# rpt-2, 26S protease regulatory subunit 4, Neurospora crassa

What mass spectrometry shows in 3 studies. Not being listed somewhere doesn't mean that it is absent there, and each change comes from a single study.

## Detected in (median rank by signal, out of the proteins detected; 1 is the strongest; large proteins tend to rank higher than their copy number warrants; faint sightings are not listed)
• conidia: no. 310 of 3600 (1 study)
• mycelium: no. 490 of 3600 (1 study)
• cultured cells: no. 550 of 3200 (2 studies, 490 to 610)